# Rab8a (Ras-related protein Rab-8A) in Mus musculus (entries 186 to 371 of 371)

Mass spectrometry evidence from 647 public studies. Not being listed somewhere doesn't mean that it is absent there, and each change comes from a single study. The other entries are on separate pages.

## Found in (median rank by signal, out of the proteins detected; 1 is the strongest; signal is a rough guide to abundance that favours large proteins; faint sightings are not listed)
• KPK cells: rank 1600 of 3700 (1 study)
• Hoxb8 progenitor cells: rank 1800 of 4800 (1 study)
• C2C12 myotubes: rank 1600 of 3700 (4 studies, 810 to 2800)
• cortex: rank 1700 of 4200 (3 studies, 1600 to 2300)
• forepaw: rank 1500 of 3500 (1 study)
• synovial fluid: rank 1200 of 2000 (1 study)
• LM3 cells: rank 2000 of 5800 (1 study)
• brainstem: rank 1900 of 5000 (2 studies, 1600 to 2100)
• spleen T cells: rank 1500 of 3300 (1 study)
• gastrocnemius muscle: rank 1800 of 4700 (2 studies, 1100 to 2600)
• hypothalamus: rank 1900 of 5000 (6 studies, 1500 to 2800)
• cerebral cortex: rank 1800 of 4800 (12 studies, middle half 1600 to 2700)
• brain: rank 2100 of 5800 (30 studies, middle half 1800 to 2300)
• subcutaneous white adipose tissue: rank 2100 of 5900 (2 studies)
• sciatic nerve: rank 2200 of 6400 (5 studies, 1200 to 2500)
• heart: rank 1900 of 4700 (17 studies, middle half 1300 to 2500)
• testis: rank 2300 of 7200 (6 studies, 430 to 4300)
• gonadal adipose tissue: rank 2200 of 6400 (1 study)
• Th17 cells: rank 1900 of 4600 (2 studies, 1500 to 2200)
• circle of Willis: rank 1700 of 4000 (1 study)
• skeletal muscle: rank 1600 of 3200 (5 studies, 140 to 2700)
• hippocampal neurons: rank 2500 of 8000 (1 study)
• kidney cortex: rank 1200 of 1700 (2 studies, 1100 to 1200)
• Ba/F3 cells: rank 2000 of 4900 (3 studies, 870 to 2400)
• lens: rank 1500 of 3100 (2 studies, 1400 to 1600)
• somites: rank 2500 of 7500 (1 study)
• cardiomyocytes: rank 2200 of 5800 (2 studies, 1400 to 2900)
• muscle-tendon junction: rank 1700 of 3400 (1 study)
• retinal progenitor cells: rank 2000 of 4700 (1 study)
• neuroblastoma tumor: rank 2600 of 8200 (2 studies, 1700 to 3600)
• back skin: rank 1800 of 3600 (1 study)
• pericytes: rank 2100 of 5000 (1 study)
• femur: rank 2300 of 6200 (1 study)
• C2C12 cells: rank 2300 of 6100 (2 studies, 1800 to 2900)
• liver endothelial cells: rank 1900 of 4100 (1 study)
• hippocampus: rank 2000 of 4400 (34 studies, middle half 1800 to 2500)
• cortical neurons: rank 2400 of 6000 (5 studies, 630 to 3400)
• CGR8 cells: rank 2400 of 6000 (1 study)
• pelvis: rank 2400 of 6100 (1 study)
• prefrontal cortex: rank 2300 of 5600 (4 studies, 2100 to 3100)
• forearm bone: rank 2400 of 6400 (1 study)
• lung tumor-derived cells: rank 1400 of 2000 (1 study)
• fetal liver HSPCs: rank 1900 of 3800 (1 study)
• MIN6 cells: rank 2300 of 5600 (2 studies, 1000 to 3700)
• muscle: rank 1900 of 3500 (1 study)
• dorsal root ganglion: rank 3000 of 8800 (2 studies, 2900 to 3000)
• primary myoblasts: rank 2200 of 5000 (2 studies, 1700 to 2800)
• ventral tegmental area: rank 1800 of 3200 (1 study)
• lineage-negative bone marrow cells: rank 2000 of 4000 (1 study)
• lung fibroblasts: rank 2700 of 7100 (1 study)
• cortical cultures (Mus musculus with Human alphaherpesvirus 1): rank 2000 of 4100 (1 study)
• forebrain: rank 2800 of 7600 (1 study)
• neural stem cells: rank 2000 of 4000 (3 studies, 710 to 2800)
• spinal cord: rank 1800 of 3300 (5 studies, 230 to 2300)
• reprogrammed hepatocytes: rank 2000 of 3800 (1 study)
• germinal vesicle oocytes: rank 2000 of 3800 (2 studies, 800 to 3200)
• E0771 cells: rank 2500 of 6000 (1 study)
• Hepa 1-6 cells: rank 2500 of 6100 (2 studies, 2400 to 2600)
• round spermatids: rank 2500 of 6100 (2 studies, 2400 to 2700)
• cortical GFP-negative cells: rank 2100 of 3900 (2 studies, 1500 to 2700)
• NSC-34 cells: rank 2600 of 6300 (1 study)
• aorta: rank 2200 of 4400 (3 studies, 260 to 2300)
• tendon: rank 2000 of 3600 (1 study)
• oocytes and preimplantation embryos: rank 1700 of 2600 (1 study)
• pluripotent stem cells: rank 2800 of 7000 (1 study)
• CLU177 cells: rank 2200 of 4100 (1 study)
• colon (Mus musculus with Citrobacter rodentium): rank 2400 of 4700 (1 study)
• cortico-hippocampal neurons: rank 2100 of 3800 (1 study)
• right atrium: rank 2600 of 5500 (2 studies, 2000 to 3100)
• calvaria: rank 2400 of 4600 (1 study)
• Th2 cells: rank 3000 of 7200 (2 studies, 1200 to 4700)
• gastruloids: rank 2500 of 5000 (1 study)
• hepatoma cells: rank 3300 of 8600 (1 study)
• B16-F10 cells: rank 3100 of 7400 (1 study)
• NCU10K cells: rank 2100 of 3600 (1 study)
• spermatogonia: rank 2800 of 5900 (2 studies, 2200 to 3400)
• MEF cells: rank 2600 of 5100 (1 study)
• dentate gyrus granule cell layer: rank 2200 of 3700 (1 study)
• soleus muscle: rank 2500 of 4900 (4 studies, 2400 to 3200)
• mIMCD-3 cells: rank 2600 of 5100 (2 studies, 2200 to 2900)
• hippocampal CA pyramidal cell layer: rank 2300 of 3800 (1 study)
• kidney glomerulus: rank 3500 of 8800 (1 study)
• cortical cultures: rank 2400 of 4200 (1 study)
• left atrium: rank 2700 of 5300 (2 studies, 2400 to 3100)
• cardiac outflow tract: rank 3000 of 6200 (1 study)
• muscle stem cells: rank 2900 of 5900 (2 studies, 1500 to 4400)
• corpus callosum: rank 2700 of 5100 (2 studies, 2100 to 3300)
• ML-1 cells: rank 3200 of 7000 (1 study)
• immortalized macrophages: rank 2700 of 4900 (1 study)
• kidney medullary cells: rank 2600 of 4200 (1 study)
• right ventricle: rank 2800 of 4900 (3 studies, 2600 to 3000)
• left ventricle: rank 2800 of 4700 (4 studies, 1300 to 3000)
• iKras PDAC cells: rank 3000 of 5100 (1 study)
• spermatocytes: rank 3600 of 7000 (1 study)
• large intestine: rank 3800 of 7300 (1 study)
• MH22a cells: rank 3600 of 6300 (1 study)
• pancreatic epithelial cells: rank 3400 of 5400 (1 study)
• cortical neurons (Mus musculus with West Nile virus): rank 3200 of 4800 (1 study)
• colon epithelium (Mus musculus with Citrobacter rodentium): rank 3700 of 6300 (1 study)
• thalamus: rank 4400 of 8800 (1 study)
• embryo head: rank 5100 of 7400 (1 study)
• glomeruli: rank 6400 of 9700 (1 study)

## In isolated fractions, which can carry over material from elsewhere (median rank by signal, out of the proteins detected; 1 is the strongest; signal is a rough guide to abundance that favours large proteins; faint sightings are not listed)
• T-cell blasts, T-cell immunological synaptosomes: rank 97 of 3300 (1 study)
• RAW264.7 cells, phagosomes: rank 98 of 2800 (1 study)
• B16-F10 cells, extracellular vesicles: rank 70 of 1300 (1 study)
• bone marrow-derived macrophages, phagosomes: rank 110 of 2100 (1 study)
• T-cell blasts, exosomes: rank 140 of 3100 (1 study)
• striatum, synaptosomes: rank 260 of 7800 (1 study)
• cytotoxic T cells, extracellular vesicles: rank 120 of 1100 (2 studies, 87 to 150)
• cultured cancer cell lines, extracellular vesicles: rank 130 of 1400 (1 study)
• K7M2 cells, extracellular vesicles: rank 100 of 700 (1 study)
• splenic dendritic cells, plasma membrane: rank 160 of 1400 (1 study)
• brain microvessels, microvascular fragments: rank 440 of 9100 (1 study)
• blood plasma, extracellular vesicles: rank 190 of 1500 (1 study)
• 67NR cells, extracellular vesicles: rank 110 of 510 (1 study)
• bone marrow-derived dendritic cells, phagosomes: rank 260 of 2300 (1 study)
• heart left ventricle, soluble fraction: rank 420 of 3800 (1 study)
• bone marrow, membranes: rank 660 of 8500 (1 study)
• bone marrow, cytoplasm: rank 690 of 8000 (1 study)
• MC3T3-E1 cells, matrix vesicles: rank 370 of 1600 (1 study)
• splenic dendritic cells, intracellular compartment: rank 360 of 1500 (1 study)
• induced regulatory T cells, cell surface: rank 470 of 2400 (1 study)
• brown adipose tissue, mitochondria: rank 650 of 4300 (1 study)
• mesothelial cells, membranes: rank 790 of 6000 (1 study)
• GT1-7 cells, light organelle pellet: rank 610 of 3500 (1 study)
• dermal microvascular endothelial cells, extracellular vesicles: rank 610 of 3300 (1 study)
• brain, mitochondria: rank 510 of 1900 (1 study)
• spleen, integral membranes: rank 590 of 2200 (1 study)
• GT1-7 cells, mitochondria: rank 780 of 3400 (1 study)
• J774 macrophages, light membranes: rank 740 of 3100 (1 study)
• striatum, synaptic membranes: rank 710 of 2400 (1 study)
• brain and spinal cord, myelin: rank 980 of 4400 (1 study)
• brain, extracellular vesicles: rank 950 of 3700 (1 study)
• small intestinal epithelial cells, membranes: rank 1300 of 6400 (1 study)
• gastrocnemius muscle, soluble fraction: rank 1100 of 4300 (1 study)
• stem cells, chromatin: rank 1100 of 4600 (1 study)
• embryonic stem cells, chromatin: rank 1500 of 7900 (1 study)
• hippocampus, synaptosomes: rank 1800 of 8100 (1 study)
• cerebral cortex, synaptosomes: rank 1900 of 8100 (1 study)
• cortical neuron soma, soma: rank 1600 of 5800 (1 study)
• hippocampus, cytosol: rank 2000 of 7800 (1 study)
• C2C12 cells, cytoplasm: rank 1900 of 6900 (1 study)
• cerebral cortex, cytosol: rank 2300 of 8200 (1 study)

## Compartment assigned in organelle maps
• plasma membrane: liver

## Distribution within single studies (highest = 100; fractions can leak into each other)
• right atrium 100, left atrium 77, right ventricle 54, left ventricle 42
• kidney 100, liver 64, brain 47
• kidney 100, spleen 66, thymus 17
• cultured microglia 100, BV-2 cells 39, microglia 36
• small intestine 100, subcutaneous white adipose tissue 95, gonadal adipose tissue 78, stomach 55, down to heart 13
• paw skin 100, dorsal spinal cord 82, sciatic nerve 62, dorsal root ganglion 44
• fractions of 4T1 cells: small extracellular vesicles 100, large extracellular vesicles 50, 2800 g pellet 38, blebbisomes 38, down to motile vesicles 24

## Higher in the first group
• forepaws of mice | RDEB vs wild type, 3-4 weeks old | 2.5-fold (n=3)
• neutrophils differentiated from mouse Hoxb8 cells for 4 days vs mouse Hoxb8 cell-derived progenitors, before differentiation | day 4 neutrophils vs day 0 progenitors, control cells | 3.2-fold (n=3)
• oocytes isolated from mouse ovaries | postnatal day 15 vs day 10 | 2.1-fold (n=6)
• sorted male germ cells from mouse testis | zygotene vs leptotene spermatocytes | 2.2-fold (n=3)

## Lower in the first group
• EpCAM+ colonic epithelial cells sorted from distal colon of C57BL/6 mice | wild-type C. rodentium-attached cells (6 dpi) vs uninfected | 1.4-fold (n=3)
• cultured mouse cells with mutant ZNG1 vs cultured mouse cells with wild-type ZNG1 | ZNG1 mutant vs wild type, both with Beng50 | 2.1-fold (n=4)
• mouse E14Tg2a embryonic stem cells | serum/LIF steady state vs 2iL ground state | 1.9-fold (n=3)
• mouse E14Tg2a embryonic stem cells | epiblast-like stem cells (72 h) vs 2iL ground state | 1.6-fold (n=3)
• mouse E14Tg2a embryonic stem cells | 2iL to serum/LIF for 3 days vs 2iL | 1.5-fold (n=3)
• liver of mice | CDAHFD vs regular chow | 1.5-fold (n=6)

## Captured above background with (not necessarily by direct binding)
• streptavidin pull-downs of biotinylated proteins from isolated cortical blood vessels of adult mice with astrocyte-specific AAV expression | astrocyte TurboID endfoot pull-down vs tdTomato control pull-down, both PBS-injected | 2.7-fold (n=3)
• Strep-Tactin pull-downs from short-term expanded primary CD4+ T cells of mice | CD5-OST pull-down vs wild-type control pull-down, not stimulated | 3.4-fold (n=3)
• Strep-Tactin pull-downs from short-term expanded primary CD4+ T cells of mice | CD5-OST pull-down vs wild-type control pull-down, anti-CD3 and anti-CD4 stimulation for 30 s | 3.4-fold (n=3)
• Strep-Tactin pull-downs from short-term expanded primary CD4+ T cells of mice | CD5-OST pull-down vs wild-type control pull-down, anti-CD3 and anti-CD4 stimulation for 120 s | 3.5-fold (n=3)
• Strep-Tactin pull-downs from short-term expanded primary CD4+ T cells of mice | CD5-OST pull-down vs wild-type control pull-down, anti-CD3 and anti-CD4 stimulation for 300 s | 2.7-fold (n=3)

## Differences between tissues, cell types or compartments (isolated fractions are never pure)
• extracellular vesicles from mouse 4T1 breast cancer cells | MoVes vs small EVs | 3.7-fold lower (n=3)
• extracellular vesicles from mouse 4T1 breast cancer cells | MoVes vs large EVs | 2.4-fold lower (n=3)
• Mus musculus | dorsal spinal cord vs dorsal root ganglia | 1.9-fold higher (n=6)
• Mus musculus | kidney vs brain | 2.1-fold higher (n=2)
• Mus musculus | kidney vs brain | 1.3-fold higher (n=2)
• heart tissue of mice | left atrium vs left ventricle | 1.8-fold higher (n=3)
• Mus musculus | liver vs brain | 1.4-fold higher (n=2)
• Mus musculus | lung vs kidney | quantified only in kidney (n=3)
• Mus musculus membranes | lung vs liver | 2.3-fold higher (n=3)
• mouse neural stem cells | nucleus vs cytosol | 1.7-fold higher (n=4)
• heart tissue of mice | right atrium vs right ventricle | 1.8-fold higher (n=3)
• Mus musculus | epithelial cell-enriched fraction vs whole jejunum tissue | 2.1-fold higher (n=9)
• Mus musculus T-cell blasts | TIS vs parental cell lysate | 13-fold higher (n=3)
• Mus musculus T-cell blasts | exosomes vs parental cell lysate | 12-fold higher (n=3)
• Mus musculus T-cell blasts | TIS vs parental cell lysate | 21-fold higher (n=3)
• Mus musculus T-cell blasts | exosomes vs parental cell lysate | 10-fold higher (n=3)
• Mus musculus | thymus vs spleen | 4.2-fold lower (n=3)

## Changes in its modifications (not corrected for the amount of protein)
• S181 phosphorylation (P55258): mouse Ba/F3 cells expressing FLT3-ITD with the insertion in the juxtamembrane domain | quizartinib (24 h) vs untreated | 1.9-fold lower (n=4)
• S181 phosphorylation (P55258): cortex of 4-6 week-old mice | TrkC D240A;D242A knock-in vs wild type | 1.3-fold lower (n=4)
• T72 phosphorylation (P55258): mouse NMuMG mammary epithelial cells stably expressing the indicated construct | Fgfr2 lacking exon 18 fused to Bicc1 vs full-length Fgfr2 fused to Bicc1 | 1.9-fold higher (n=3)